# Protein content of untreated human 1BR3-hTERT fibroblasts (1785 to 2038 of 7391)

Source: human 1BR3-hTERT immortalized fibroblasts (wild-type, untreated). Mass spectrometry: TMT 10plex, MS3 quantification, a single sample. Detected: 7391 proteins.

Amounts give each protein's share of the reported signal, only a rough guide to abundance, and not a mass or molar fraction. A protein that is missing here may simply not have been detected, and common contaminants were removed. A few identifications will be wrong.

  PDHX [0.015%]
  ATXN2 [0.015%]
  VPS11 [0.015%]
  SP100 [0.015%]
  CPNE1 [0.015%]
  GSR [0.015%]
  TEX10 [0.015%]
  ATP5IF1 [0.015%]
  VCPIP1 [0.015%]
  PXN [0.015%]
  CDC16 [0.015%]
  ZMYND8 [0.015%]
  GRB2 [0.015%]
  TOR4A [0.015%]
  CIAPIN1 [0.015%]
  DDX54 [0.015%]
  FAP [0.015%]
  CTTNBP2NL [0.015%]
  DAG1 [0.015%]
  EXOC8 [0.015%]
  TMEM30A [0.015%]
  ARAP1 [0.015%]
  NCLN [0.015%]
  NDUFS3 [0.015%]
  NDE1 [0.015%]
  TIMM10 [0.015%]
  NF1 [0.015%]
  NHLRC2 [0.015%]
  POFUT1 [0.015%]
  CPT1A [0.015%]
  FILIP1L [0.015%]
  HMGCS1 [0.015%]
  MTA1 [0.015%]
  ZC3H7B [0.015%]
  YKT6 [0.015%]
  UTP4 [0.015%]
  PARP14 [0.015%]
  UBAP2 [0.015%]
  VPS18 [0.015%]
  RPS26 [0.015%]
  CSNK1A1 [0.015%]
  ANKFY1 [0.015%]
  SLC25A5 [0.015%]
  TUBGCP2 [0.015%]
  NR3C1 [0.015%]
  GOT1 [0.015%]
  YTHDF2 [0.015%]
  DLG5 [0.015%]
  ARHGAP5 [0.015%]
  TRIP10 [0.015%]
  APPL2 [0.015%]
  PGRMC1 [0.015%]
  RMDN1 [0.015%]
  LACTB [0.015%]
  CNTNAP1 [0.015%]
  ERCC2 [0.015%]
  PCMT1 [0.015%]
  NOL9 [0.015%]
  PKN2 [0.015%]
  PFDN1 [0.015%]
  CTDP1 [0.015%]
  MYCBP2 [0.015%]
  SNTB2 [0.015%]
  POLR1G [0.015%]
  GNE [0.015%]
  NDUFA2 [0.015%]
  PDCD5 [0.015%]
  ZMYM4 [0.015%]
  MRPL24 [0.015%]
  WDR70 [0.015%]
  ANXA7 [0.015%]
  G3BP2 [0.015%]
  URB1 [0.015%]
  HNRNPLL [0.015%]
  BRD8 [0.015%]
  RPS4Y1 [0.015%]
  PIGS [0.015%]
  AATF [0.014%]
  SYNM [0.014%]
  RPL22L1 [0.014%]
  TUBB6 [0.014%]
  CHMP4B [0.014%]
  HMGB3 [0.014%]
  DNMBP [0.014%]
  PYCR2 [0.014%]
  LYPLA2 [0.014%]
  DNAJC2 [0.014%]
  RAB1B [0.014%]
  SLC2A1 [0.014%]
  NEDD8 [0.014%]
  AGK [0.014%]
  XPC [0.014%]
  TM9SF4 [0.014%]
  ATP2B4 [0.014%]
  FANCI [0.014%]
  ZNFX1 [0.014%]
  NDUFA5 [0.014%]
  NUDCD3 [0.014%]
  HMOX2 [0.014%]
  TRIM16 [0.014%]
  AFG2A [0.014%]
  PCYT1A [0.014%]
  PTRH2 [0.014%]
  STRN [0.014%]
  RBM12 [0.014%]
  TBCE [0.014%]
  FDPS [0.014%]
  NPTN [0.014%]
  BCAS2 [0.014%]
  WASF2 [0.014%]
  SLC35B2 [0.014%]
  NOL6 [0.014%]
  SLC38A10 [0.014%]
  TSN [0.014%]
  RFC2 [0.014%]
  MRPL38 [0.014%]
  EIF3K [0.014%]
  VASN [0.014%]
  MAP2K1 [0.014%]
  WDR36 [0.014%]
  ADK [0.014%]
  LAS1L [0.014%]
  GBP1 [0.014%]
  STAT6 [0.014%]
  MCCC2 [0.014%]
  FAM114A1 [0.014%]
  CTNNBL1 [0.014%]
  CCDC25 [0.014%]
  NFKB1 [0.014%]
  IRF2BP2 [0.014%]
  HSPA14 [0.014%]
  NT5DC2 [0.014%]
  GATAD2B [0.014%]
  TOR1AIP2 [0.014%]
  NCOA4 [0.014%]
  ATAD3B [0.014%]
  INTS1 [0.014%]
  SRSF4 [0.014%]
  MAP2K2 [0.014%]
  WDR5 [0.014%]
  NIT2 [0.014%]
  GNAI2 [0.014%]
  LSG1 [0.014%]
  H1-0 [0.014%]
  PIK3R4 [0.014%]
  TM9SF2 [0.014%]
  TERF2 [0.014%]
  KDM3B [0.014%]
  STK24 [0.014%]
  WDR44 [0.014%]
  PUS7 [0.014%]
  SYNC [0.014%]
  MRI1 [0.014%]
  VPS26A [0.014%]
  RRAS [0.014%]
  SUGP1 [0.014%]
  EIF4E [0.014%]
  RPS6KA3 [0.014%]
  ARPC4 [0.014%]
  UQCRB [0.014%]
  CAPZA2 [0.014%]
  S100A13 [0.014%]
  DNAJB12 [0.014%]
  NEK9 [0.014%]
  STEAP3 [0.014%]
  RRP9 [0.014%]
  RCN3 [0.014%]
  PCDH7 [0.014%]
  TWF2 [0.014%]
  MRPS27 [0.014%]
  ALG1 [0.014%]
  LUC7L [0.014%]
  GIPC1 [0.014%]
  REEP5 [0.014%]
  CDK12 [0.014%]
  HSPA2 [0.014%]
  WDFY1 [0.014%]
  MYDGF [0.014%]
  RRP1B [0.014%]
  SPCS2 [0.014%]
  TBL1XR1 [0.014%]
  RPS6KA4 [0.014%]
  COLEC12 [0.014%]
  NIF3L1 [0.014%]
  CCDC12 [0.014%]
  CHID1 [0.014%]
  SAP18 [0.013%]
  SPEN [0.013%]
  HACD3 [0.013%]
  SAMD9 [0.013%]
  NUP58 [0.013%]
  UBR1 [0.013%]
  KIF2C [0.013%]
  EXOSC3 [0.013%]
  STX18 [0.013%]
  RMDN3 [0.013%]
  SF3B4 [0.013%]
  KIAA1217 [0.013%]
  UBR7 [0.013%]
  PSMB4 [0.013%]
  AP2S1 [0.013%]
  URGCP [0.013%]
  CORO1B [0.013%]
  DDX52 [0.013%]
  ENY2 [0.013%]
  LEO1 [0.013%]
  TMEM119 [0.013%]
  CNPY3 [0.013%]
  UGGT2 [0.013%]
  MRPS35 [0.013%]
  ZNF598 [0.013%]
  ACAA2 [0.013%]
  PTGES2 [0.013%]
  MYG1 [0.013%]
  ITGB5 [0.013%]
  LYPLA1 [0.013%]
  HSPBP1 [0.013%]
  USP39 [0.013%]
  TMEM87A [0.013%]
  SMARCA2 [0.013%]
  SEPTIN11 [0.013%]
  EXOSC9 [0.013%]
  MRPL3 [0.013%]
  MESD [0.013%]
  HIBCH [0.013%]
  ATP2B1 [0.013%]
  LRRFIP2 [0.013%]
  NCAPG2 [0.013%]
  FDFT1 [0.013%]
  ARGLU1 [0.013%]
  RINT1 [0.013%]
  NAGK [0.013%]
  EXOC1 [0.013%]
  JAK1 [0.013%]
  CDH13 [0.013%]
  ELOB [0.013%]
  ZNF512B [0.013%]
  RBBP7 [0.013%]
  HDAC1 [0.013%]
  CSK [0.013%]
  MYCBP [0.013%]
  NOC4L [0.013%]
  PPIH [0.013%]
  RPL37A [0.013%]
  EEF1E1 [0.013%]
  BRD4 [0.013%]
  MICALL1 [0.013%]
  AAK1 [0.013%]
  MIPEP [0.013%]
  RAB1A [0.013%]
  LSM14B [0.013%]
  FMR1 [0.013%]
  PHF5A [0.013%]
  PEA15 [0.013%]